**Homo sapiens H2AX (Histone H2AX) (entries 1 to 207 of 621)**

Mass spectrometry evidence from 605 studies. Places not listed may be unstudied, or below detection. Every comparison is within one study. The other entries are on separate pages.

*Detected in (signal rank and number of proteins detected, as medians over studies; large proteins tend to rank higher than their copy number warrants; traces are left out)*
HEL cells — #1 of 5500 (1 study)
LGG275 astrocytoma cells — #1 of 5300 (1 study)
IGROV1 cells — #1 of 5200 (1 study)
JHOC-5 cells — #1 of 5100 (1 study)
OVSAHO cells — #1 of 5000 (1 study)
NIH:OVCAR-3 cells — #1 of 4900 (1 study)
ES-2 cells — #1 of 4800 (1 study)
hematopoietic stem cells — #1 of 3500 (1 study)
Merkel cell carcinoma xenograft tumor (Homo sapiens with Mus musculus) — #2 of 11000 (1 study)
LP-1 cells — #2 of 8100 (1 study)
LS174T cells — #2 of 6000 (1 study)
OPM-2 cells — #3 of 8100 (1 study)
imBMEP-A cells — #2 of 3500 (1 study)
SK-MEL-2 cells — #3 of 6600 (1 study)
KURAMOCHI cells — #3 of 5100 (1 study)
SEM cells — #4 of 8100 (1 study)
acute myeloid leukemia cells — #3 of 4300 (1 study)
VL-17A cells — #4 of 6100 (1 study)
CaOV3 cells — #4 of 5000 (1 study)
H460 cells — #5 of 6500 (1 study)
prostate cancer cells — #6 of 8400 (2 studies, 1 to 11)
LPS141 cells — #6 of 6600 (1 study)
NCI-H2030 cells — #6 of 6200 (1 study)
umbilical vein endothelial cells — #6 of 5400 (3 studies, 3 to 37)
thrombus — #4 of 2300 (1 study)
trigeminal ganglion — #4 of 2300 (1 study)
CD4+ CAR-T cells — #6 of 5100 (1 study)
SW620 cells — #8 of 7200 (2 studies, 2 to 13)
intermediate monocytes — #6 of 4100 (1 study)
endothelial colony forming cells — #9 of 8300 (1 study)
RCC4 cells — #8 of 6300 (1 study)
melanoma — #10 of 6100 (2 studies, 3 to 16)
brain organoids (Homo sapiens with Oropouche virus) — #10 of 5200 (1 study)
pancreatic β-like cell spheroids — #7 of 2400 (1 study)
head and neck squamous cell carcinoma tumor — #14 of 9200 (1 study)
3D bone model — #9 of 3300 (1 study)
HaCaT cells (Homo sapiens with Human alphaherpesvirus 1) — #12 of 5800 (1 study)
WM989-A6-G3 cells — #3 of 280 (1 study)
stratum corneum — #11 of 3500 (1 study)
blood — #11 of 3400 (1 study)
adrenal gland — #14 of 4900 (2 studies, 12 to 17)
KCNR cells — #20 of 8700 (1 study)
gastric cancer cell lines — #24 of 7500 (1 study)
CD8+ CAR-T cells — #23 of 6400 (1 study)
B cells — #20 of 4900 (2 studies, 16 to 25)
SK-N-SH cells — #18 of 3300 (1 study)
Capan-2 cells — #19 of 3600 (2 studies, 12 to 26)
intrahepatic cholangiocarcinoma cell lines — #18 of 2700 (1 study)
HPAF-II cells — #25 of 4900 (1 study)
MelJuSo cells — #30 of 6700 (1 study)
MAST109 cells — #39 of 8700 (1 study)
HPNE cells — #30 of 4900 (1 study)
MIA PaCa-2 cells — #31 of 5100 (7 studies, 4 to 1700)
SK-N-SH cells (Homo sapiens with West Nile virus) — #25 of 3200 (1 study)
tonsil — #22 of 2200 (1 study)
SK-N-SH cells (Homo sapiens with Japanese encephalitis virus) — #27 of 3200 (1 study)
occipital cortex — #31 of 3800 (1 study)
iPSC-derived cardioids — #35 of 4600 (1 study)
Mast97 cells — #49 of 8700 (1 study)
BeWo b30 cells — #33 of 3400 (1 study)
CD34+ hematopoietic stem/progenitor cells — #51 of 7000 (1 study)
WM239A cells — #54 of 7200 (1 study)
ABC-1 cells — #38 of 3300 (1 study)
iPSC-derived cardiomyocytes — #52 of 6200 (3 studies, 20 to 6500)
KBM-7 cells — #58 of 7500 (1 study)
SKOV3-IP1 cells — #55 of 6300 (1 study)
SUIT-2 cells — #33 of 2100 (1 study)
parietal cortex — #46 of 3700 (1 study)
HPAC cells — #34 of 2000 (1 study)
thyroid — #34 of 1900 (3 studies, 11 to 160)
RMG-1 cells — #39 of 2500 (1 study)
anus — #40 of 2600 (1 study)
adipose tissue mast cells — #44 of 3000 (1 study)
Hs 766T cells — #38 of 2100 (1 study)
skin mast cells — #52 of 2900 (1 study)
OCI-Ly1 cells — #86 of 7900 (1 study)
CHME3 cells — #60 of 3800 (1 study)
appendix — #47 of 2000 (1 study)
seminal vesicle — #45 of 1800 (1 study)
dermal fibroblasts — #83 of 5900 (3 studies, 8 to 800)
CFPAC-1 cells — #51 of 2100 (1 study)
medulla oblongata — #61 of 2900 (1 study)
N/TERT-1 keratinocytes — #94 of 6900 (1 study)
fibroblasts (Homo sapiens with Human betaherpesvirus 5) — #94 of 6900 (1 study)
breast tumor — #78 of 4600 (3 studies, 1 to 2000)
RERF-LC-KJ cells — #68 of 3300 (1 study)
monocyte-derived macrophages — #88 of 5000 (4 studies, 1 to 1200)
nasal mucosa — #81 of 4000 (1 study)
medulloblastoma — #120 of 8200 (1 study)
embryoid bodies — #110 of 7200 (1 study)
dermal lymphatic endothelial cells — #91 of 4600 (1 study)
medulloblastoma tumor — #130 of 8300 (1 study)
mobilized peripheral blood CD34+ cells — #140 of 8300 (1 study)
endometrium — #99 of 4000 (1 study)
cultured adipocytes — #120 of 6000 (1 study)
temporal lobe — #97 of 3800 (1 study)
low-grade serous ovarian carcinoma cell lines — #120 of 5500 (1 study)
tumor — #140 of 6200 (1 study)
follicular fluid — #54 of 980 (1 study)
blood neutrophils — #110 of 4100 (3 studies, 9 to 500)
lymph node — #82 of 2000 (1 study)
HT-29 cells — #170 of 7100 (4 studies, 3 to 4100)
retina — #130 of 4100 (2 studies, 13 to 250)
middle temporal gyrus — #120 of 3200 (1 study)
leukemic stem/progenitor cells — #190 of 7800 (1 study)
SH-SY5Y cells — #190 of 7100 (11 studies, middle half 74 to 820)
sensorimotor cortex — #130 of 3200 (1 study)
NCI-H1975 cells — #210 of 7900 (1 study)
semen — #100 of 1800 (1 study)
air-liquid interface bronchial epithelial cultures (Homo sapiens with Rhinovirus C) — #100 of 1900 (1 study)
bone marrow mesenchymal progenitor cells — #140 of 3500 (1 study)
LNCaP AI cells — #210 of 6700 (1 study)
SK-MEL-147 cells — #240 of 8000 (1 study)
HaCaT cells — #130 of 2300 (6 studies, 11 to 1300)
high-grade glioma — #190 of 4600 (1 study)
A549-ACE2 cells (Homo sapiens with Severe acute respiratory syndrome coronavirus 2) — #200 of 5200 (1 study)
synovial fibroblasts — #220 of 6000 (1 study)
BLM cells — #250 of 7700 (1 study)
HMC3 cells — #270 of 8100 (2 studies, 2 to 540)
breast cell lines — #150 of 2300 (1 study)
THP-1 macrophages — #220 of 5100 (6 studies, 5 to 3800)
iPSC-derived cardiomyocyte differentiation culture — #210 of 4400 (1 study)
pancreatic neuroendocrine neoplasm — #270 of 7000 (1 study)
DAOY cells — #250 of 5900 (2 studies, 160 to 350)
RKO cells — #260 of 5900 (5 studies, 16 to 1700)
PANC-1 cells — #160 of 2100 (5 studies, 49 to 3700)
colon — #170 of 2300 (3 studies, 54 to 580)
glioblastoma — #190 of 2900 (4 studies, 11 to 4900)
RPMI-8226 cells — #280 of 6200 (2 studies, 130 to 430)
MDA-MB-231 cells — #250 of 4900 (21 studies, middle half 70 to 1400)
bone marrow mesenchymal stromal cells — #280 of 5800 (1 study)
KMS-34 cells — #260 of 4700 (1 study)
HSC-6 cells — #220 of 3200 (1 study)
luminal progenitor cells — #290 of 5800 (1 study)
fibroblasts (Homo sapiens with human cytomegalovirus) — #310 of 6600 (1 study)
MCF7-TR cells — #140 of 1300 (1 study)
HEK293T cells — #290 of 5600 (17 studies, middle half 42 to 1000)
SGBS preadipocytes — #220 of 2600 (1 study)
lung — #240 of 3100 (5 studies, 9 to 1100)
glomeruli — #140 of 1000 (2 studies, 77 to 210)
THP-1 cells — #330 of 5400 (10 studies, middle half 86 to 800)
ME-1 cells — #340 of 5800 (1 study)
BT-549 cells — #340 of 5900 (4 studies, 3 to 600)
uterosacral ligament — #130 of 870 (1 study)
adipose-derived stem cells — #250 of 3100 (1 study)
KM12 cells — #340 of 5500 (2 studies, 160 to 520)
colorectal cancer organoid cells — #320 of 4700 (2 studies, 13 to 620)
CD4+ T cells — #320 of 4800 (4 studies, 30 to 520)
white matter — #220 of 2000 (4 studies, 82 to 390)
HepG2 cells — #380 of 5700 (8 studies, middle half 6 to 2100)
T-ALL cells — #350 of 4800 (2 studies, 33 to 660)
embryonic stem cells — #450 of 7200 (5 studies, 100 to 4600)
JeKo-1 cells — #400 of 5500 (1 study)
786-O cells — #220 of 1600 (1 study)
Jurkat cells — #450 of 6800 (6 studies, 16 to 700)
circulating osteoprogenitor cells — #300 of 2900 (1 study)
brainstem organoids — #310 of 3000 (1 study)
MCF7 cells — #390 of 4600 (19 studies, middle half 100 to 1500)
SK-OV-3 cells — #400 of 4800 (3 studies, 1 to 1700)
GP2d cells — #450 of 6200 (1 study)
cerebellum — #360 of 3800 (3 studies, 7 to 1600)
A549 cells (Homo sapiens with Influenza A virus) — #570 of 8600 (3 studies, 100 to 5500)
fibroblasts — #520 of 7000 (2 studies, 110 to 930)
prostate tumor xenograft — #240 of 1500 (1 study)
U251 cells — #460 of 5400 (1 study)
cortex-derived Silk-Ovarioids — #150 of 580 (1 study)
medulla-derived Silk-Ovarioids — #160 of 580 (1 study)
cerebral organoids — #520 of 6500 (4 studies, 21 to 920)
HFFF-TERT fibroblasts — #550 of 6900 (2 studies, 450 to 650)
SiHa cells — #250 of 1400 (1 study)
C-33 A cells — #250 of 1400 (1 study)
HFFF-TERT fibroblasts (Homo sapiens with Vaccinia virus) — #580 of 6900 (2 studies, 460 to 700)
A673 cells — #550 of 6300 (1 study)
cerebral cortex — #520 of 5600 (3 studies, 190 to 550)
foreskin fibroblasts — #490 of 4900 (2 studies, 370 to 600)
neurons — #530 of 5800 (1 study)
Caco-2 cells (Homo sapiens with Severe acute respiratory syndrome coronavirus 2) — #510 of 5200 (3 studies, 260 to 1600)
IMR-32 cells — #400 of 3200 (1 study)
pleura — #530 of 5500 (1 study)
trophectoderm-like cells — #670 of 8600 (1 study)
A549 cells — #570 of 6200 (20 studies, middle half 210 to 2500)
PSN1 cells — #690 of 8900 (1 study)
ovarian carcinoma — #490 of 4400 (1 study)
SW1463 cells — #690 of 8600 (1 study)
double-positive cells — #570 of 5800 (1 study)
DLD-1 cells — #670 of 7800 (4 studies, 31 to 3900)
neural progenitor cells — #580 of 5700 (3 studies, 150 to 710)
SCC-25 cells — #440 of 3300 (1 study)
LNCaP cells — #610 of 6300 (3 studies, 11 to 1800)
Ishikawa cells — #560 of 5400 (2 studies, 520 to 610)
KG-1a cells — #600 of 6000 (1 study)
liver — #530 of 4700 (8 studies, middle half 51 to 1700)
K562 cells — #620 of 6100 (9 studies, middle half 6 to 1200)
glioblastoma stem cells — #390 of 2500 (1 study)
C3A cells — #460 of 3400 (1 study)
LM2 cells — #690 of 7400 (1 study)
colon organoids — #700 of 7500 (1 study)
THP-1 macrophages (Homo sapiens with Vaccinia virus) — #680 of 7200 (1 study)
KGN cells — #520 of 4100 (3 studies, 400 to 1300)
HFFF-TERT fibroblasts (Homo sapiens with human cytomegalovirus) — #620 of 5800 (1 study)
T47D cells — #610 of 5600 (5 studies, 3 to 2000)
retinal pigment epithelium — #700 of 7100 (1 study)
liver spheroids — #640 of 5900 (1 study)
pancreatic tumor — #760 of 8200 (2 studies, 240 to 1300)
BE(2)-C cells — #620 of 5400 (2 studies, 310 to 930)
AC16 cells (Homo sapiens with Severe acute respiratory syndrome coronavirus 2) — #560 of 4400 (1 study)
dorsolateral prefrontal cortex — #460 of 2800 (1 study)